# Lipids of wild-type mouse brown adipose tissue detected in negative ion mode [1-232 of 465]

Brown adipose tissue was taken from young adult male C57BL/6J mice and extracted with methanol and chloroform. The lipids were profiled by reversed-phase LC-MS/MS in negative-ion mode. Brown fat is packed with mitochondria, which it uses to burn fat for heat. Negative mode favours free fatty acids and phospholipids, including the mitochondrial lipid cardiolipin.

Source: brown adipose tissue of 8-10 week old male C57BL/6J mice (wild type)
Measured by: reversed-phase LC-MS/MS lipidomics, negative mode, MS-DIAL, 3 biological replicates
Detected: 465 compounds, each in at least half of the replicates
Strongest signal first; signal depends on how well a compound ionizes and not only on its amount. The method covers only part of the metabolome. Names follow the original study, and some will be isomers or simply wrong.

FA 18:1
FA 18:2
FA 16:0
FA 18:0
FA 20:1
FA 22:6
FA 16:1
PC 16:0_18:2
PC 18:0_18:2
FA 20:4
PE 18:0_22:6
PI 18:0_20:4
FA 14:0
FA 18:3
PE O-16:1/22:6
PC 16:0_22:6
PE 18:1_22:6
PE 18:1_20:4
FA 22:1
FA 22:5
PE 18:0_20:4
PC 18:2_18:2
CL 18:1_18:2_18:2_18:2
PE 16:0_22:6
PC 16:0_18:1
PS 18:0_22:6
PC 18:1_18:2
FA 20:2
CL 18:2_18:2_18:2_18:2
Cer 18:1;O2/24:1
PE 18:0_18:2
LPC 18:0
LPC 16:0
PE 18:1_18:2
FA 20:3
SM 18:1;O2/24:0
FA 20:0
FA 20:5
FA 17:0
HexCer 16:1;O2/26:0;O
PE O-16:1/20:4
PE 18:2_22:6
PC 18:0_22:6
LPI 18:0
FA 24:1
PE 16:0_18:2
PE O-18:1/22:6
PC 18:0_18:1
PE O-18:2/22:6
PC 16:0_20:4
Cer 18:1;O2/24:0
PG 16:0_18:1
LPE 22:6
Cer 18:1;O2/23:0
LPC 18:2
FA 17:1
FA 19:1
FA 19:0
SM 18:1;O2/16:0
PC 16:0_16:0
PE 16:0_20:4
PC 18:2_22:6
PI 18:1_20:4
PG 16:0_18:2
LPE 18:0
PE 16:1_22:6
PI 18:0_18:2
PE O-16:1/22:5
PS 18:0_18:2
SM 18:1;O2/24:1
Cer 18:1;O2/22:0
FA 22:4
PC 18:0_20:4
PI 16:0_20:4
PE 18:1_20:5
SM 42:2;O2
CL 18:1_18:2_18:1_18:2
HexCer 18:1;O2/24:0
CL 18:1_18:1_18:2_18:2
LPC 18:1
PC 16:0_16:1
LPE 18:1
PE O-18:1/20:4
FA 15:0
LPI 20:4
PI 18:0_20:3
PE O-18:2/18:1
SM 18:1;O2/23:0
PC 18:0_20:3
PE O-16:1/18:1
PS 18:0_20:4
LPE 18:2
PI 18:0_20:2
PE 18:2_18:2
FA 22:0
FA 16:2
CL 18:1_18:2_18:2_20:3
FA 24:0
PE O-16:1/18:2
PS 18:0_18:1
CL 16:1_18:2_18:2_18:2
PE 16:0_18:1
Cer 18:1;O2/16:0
CL 16:0_18:2_18:2_18:2
PC 16:0_18:0
Cer 18:2;O2/23:0
PE O-16:1/20:5
FA 24:6
PE 18:0_20:3
PI 18:1_18:2
PG 18:0_18:2
SM 18:1;O2/22:0
PE 18:0_20:5
PE 18:0_22:5
CL 40:4_34:6
PE 16:1_18:2
CL 18:2_18:2_18:2_20:5
LPE 20:4
PE 18:0_18:1;O3
PC 16:0_20:5
SM 36:1;O2
LPE O-16:1
LPE 16:0
PE 18:0_18:1
LPC 22:6
PG 18:1_18:2
PE 16:1_20:4
FA 21:0
PE O-18:1_18:2
CL 16:0_18:1_18:2_18:2
FA 24:5
PE O-18:3_22:6
PC 18:2_20:4
PE O-18:1/18:1
PE 22:5_22:5
PE O-18:2/18:2
PC 16:1_18:2
DLCL 18:2_18:2
PS 18:0_22:5
PS 16:0_22:6
FA 18:4
FA 14:1
PC 16:0_22:5
Cer 18:1;O2/18:0
FA 22:2
FA 24:2
PE 16:0_20:5
PC 18:1_22:6
CL 18:2_18:2_18:2_20:3
MLCL 18:2_18:2_18:2
PS 18:0_20:3
PC 14:0_18:2
FA 23:0
PS 18:1_22:6
SM 42:2;O3
LPS 22:6
PI 18:0_22:5
PE 18:1_20:3
FA 21:1
PC 17:0_18:2
PE O-18:2/20:5
SM 38:1;O2
CL 14:0_18:2_18:2_18:2
Cer 18:1;O2/24:0;O
HBMP 16:0_16:0_18:1
PI 18:0_22:6
Cer 18:2;O2/24:1
LPE O-18:1
CL 18:2_18:2_18:2_22:6
PE O-18:1_20:5
PC O-16:1/22:6
FA 26:1
SM 43:1;O2
PG 18:2_18:2
SM 18:1;O2/24:2
PG 18:1_18:1
LPC 20:4
PE 20:1_18:2
Cholesterol sulfate
PI 18:0_18:1
PC 44:4
FA 22:3
CL 18:2_18:2_18:2_18:3
PI 17:0_20:4
CL 18:1_18:2_18:2_22:6
PC 18:0_20:2
PE O-18:1/22:5
CL 16:0_18:2_16:0_18:2
PC O-16:1/20:4
PC 19:0_18:2
CL 16:0_18:2_18:1_18:1
PE 17:0_22:6
PG 18:0_18:1
CL 16:0_18:2_16:1_18:2
PS 18:1_18:2
FA 19:2
PC 20:1_18:2
PE O-18:1/18:1;O3
HexCer 42:2;O2
PI 18:1_20:5
PE 18:1_20:1
PE O-16:1/22:4
PC 18:0_22:5
HexCer 43:1;O3
PE O-17:1/22:6
CL 18:1_18:2_18:1_20:3
LPE O-18:2
CL 16:0_18:1_16:0_18:2
HexCer 16:1;O2/25:0;O
SM 42:1;O3
PE 16:0_16:1
Cer 18:1;O2/25:0
HexCer 42:1;O2
LPA 16:0
Cer 18:0;O2/24:0
PG 18:0_22:6
PC 18:2_18:3
PE O-18:1_20:1
PC 24:0_18:2
PS 18:0_20:5;O3
PC 24:0_18:1
PE 20:1_22:6
PE O-20:1/22:6
SM 44:2;O2
PC 15:0_18:2
PE 17:0_20:4
PC 39:5
CL 18:2_18:2_18:2_18:4
MLCL 18:1_18:2
PE O-14:1_22:6
SM 18:1;O2/21:0
FA 26:0

Free oleate, linoleate and palmitate dominate. Docosahexaenoyl (22:6) phospholipids such as PE 18:0_22:6 and PC 16:0_22:6 are prominent. Tetralinoleoyl and related cardiolipins (CL 18:1_18:2_18:2_18:2, CL 18:2_18:2_18:2_18:2) are among the top phospholipids, reflecting the tissue's high mitochondrial content.